# TG 16:1_28:0

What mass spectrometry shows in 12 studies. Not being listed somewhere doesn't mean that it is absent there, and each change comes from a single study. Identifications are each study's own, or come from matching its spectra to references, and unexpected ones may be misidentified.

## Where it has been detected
• blood plasma (Homo sapiens): 4 studies
• blood serum (Bos taurus): 1 study
• melanoma xenograft tumor (Homo sapiens with Mus musculus): 1 study
• blood serum (Homo sapiens): 1 study
• umbilical cord blood plasma (Homo sapiens): 1 study
• MCF-7 cells (Homo sapiens): 1 study
• T-47D cells (Homo sapiens): 1 study
• A549 cells (Homo sapiens): 1 study
• blood plasma (Mus musculus): 1 study
• liver (Mus musculus): 1 study

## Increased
• plasma of mice bearing A375 human melanoma xenografts; long-chain triglyceride ketogenic diet vs control diet: 5.1x (n=11)
• plasma of mice bearing A375 human melanoma xenografts; LCT-MCT ketogenic diet vs control diet: 16x (n=10)
• plasma of mice bearing WM3000 human melanoma xenografts; long-chain triglyceride ketogenic diet vs control diet: 3.3x (n=12)
• plasma of mice bearing WM3000 human melanoma xenografts; LCT-MCT ketogenic diet vs control diet: 13x (n=12); this study has 3 more such comparisons
• bone marrow-derived macrophages from male C57BL/6J mice; TLR4 ligand (48 h) vs no ligand, both preloaded with acetylated LDL: quantified only in TLR4 + AcLDL (n=4)
• bone marrow-derived macrophages from male C57BL/6J mice; TLR7 ligand (48 h) vs no ligand, both preloaded with acetylated LDL: quantified only in TLR7 + AcLDL (n=4)
• bone marrow-derived macrophages differentiated in culture from C57BL/6J mice; TLR9 ligand (24 h) vs untreated: quantified only in TLR9 24 h (n=4)
• human MCF-7 breast cancer cells; giredestrant plus palbociclib (7 days) vs DMSO: 1.7x (n=4)

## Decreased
• human T-47D breast cancer cells; giredestrant (1 nM, 7 days) vs DMSO: 1.7x (n=4)
• human T-47D breast cancer cells; giredestrant plus palbociclib (7 days) vs DMSO: 2.4x (n=4)